Title: MET3 – Sulfate adenylyltransferase, Saccharomyces cerevisiae [P08536]

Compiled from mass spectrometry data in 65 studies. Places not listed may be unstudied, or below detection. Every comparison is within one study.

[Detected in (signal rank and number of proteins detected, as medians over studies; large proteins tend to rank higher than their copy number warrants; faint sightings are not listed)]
• yeast bread (Triticum aestivum with Saccharomyces cerevisiae): #460 of 1400 (1 study)
• cultured cells: #770 of 3200 (56 studies, middle half 320 to 1500)
• meiotic cells: #1600 of 2600 (1 study)

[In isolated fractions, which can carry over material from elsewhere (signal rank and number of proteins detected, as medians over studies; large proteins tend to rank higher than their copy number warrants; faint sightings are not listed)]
• cultured cells, mitochondria: #840 of 4100 (1 study)
• cultured cells, carbonate-washed membranes: #800 of 2900 (1 study)
• cultured cells, crude membranes: #890 of 3500 (1 study)
• cultured cells, chromatin: #1100 of 4600 (1 study)

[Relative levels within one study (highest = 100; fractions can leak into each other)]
• fractions of cultured cells: whole 100, carbonate-washed membranes 45, crude membranes 39, ER membranes, Rtn1 immunoisolation 26

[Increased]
• tunicamycin (4 h) vs untreated — wild-type Saccharomyces cerevisiae cells grown in SCD medium — quantified only in WT tunicamycin 4 h (n=4)
• rpn4 deletion vs wild type, both untreated — wild-type Saccharomyces cerevisiae cells grown in SCD medium — quantified only in rpn4 untreated (n=4)
• two-compartment scale-down system with glucose gradients vs single well-mixed chemostat — glucose-limited chemostat cultures of Saccharomyces cerevisiae CEN.PK113-7D — 1.6-fold (n=18)
• replicatively aged vs young cells, both in normal 2% dextrose — whole-cell extracts of Saccharomyces cerevisiae cells sorted by replicative age — 17-fold (n=3)
• replicatively aged vs young cells, both under caloric restriction — whole-cell extracts of Saccharomyces cerevisiae cells sorted by replicative age — 13-fold (n=3)
• glucan-producing strain 29 vs non-producing strain 48A — Saccharomyces cerevisiae CEN.PK113-11C cells grown in YP-galactose for 3 h — 1.7-fold (n=4)
• PAN3 deletion vs wild type — Saccharomyces cerevisiae cells — 2.9-fold (n=4)
• pho81 deletion vs wild type, both under phosphate starvation — Saccharomyces cerevisiae W303-derived yeast cells — 2-fold (n=3)
• atg13 pho81 double deletion vs wild type, both under phosphate starvation — Saccharomyces cerevisiae W303-derived yeast cells — 1.9-fold (n=3)
• 2 ug/ml tunicamycin (3 h) vs untreated — whole-cell homogenate of Saccharomyces cerevisiae (strain SSY122) cells grown in SCD medium — quantified only in tunicamycin (n=3)
• prior heat shock vs no heat shock, 1 h glucose starvation — haploid Saccharomyces cerevisiae cells grown in SCD medium — 2.1-fold (n=4)
• prior heat shock vs no heat shock, 20 h glucose starvation — haploid Saccharomyces cerevisiae cells grown in SCD medium — 1.6-fold (n=4)

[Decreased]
• NatA knockout vs wild type, both grown on glycerol — BY4741 yeast cells — 6-fold (n=3)
• 12 °C vs 30 °C — Saccharomyces cerevisiae bioethanol strain Ethanol Red grown in anaerobic glucose-limited chemostats — 2.3-fold (n=3)
• ubc4 deletion vs wild type — exponentially growing Saccharomyces cerevisiae W303 cells in YEPD medium at 25 °C — 1.4-fold (n=3)
• oleate vs glucose as carbon source — whole cells of Saccharomyces cerevisiae strain BY4741 — 15-fold (n=4)

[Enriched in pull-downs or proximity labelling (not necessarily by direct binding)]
• His-Hsc82 pull-down vs untagged strain pull-down — cobalt-affinity pull-downs from UV-irradiated Saccharomyces cerevisiae W303 cells — 3.8-fold (n=3)
• His-Hsp90-Bpa pull-down vs untagged strain pull-down — cobalt-affinity pull-downs from UV-irradiated Saccharomyces cerevisiae W303 cells — 3.3-fold (n=3)

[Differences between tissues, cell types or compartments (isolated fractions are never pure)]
• Elo3-isolated ER membranes vs whole cell lysate — Saccharomyces cerevisiae cells expressing Elo3 bait grown in SCD complete medium — 1.5-fold lower (n=3)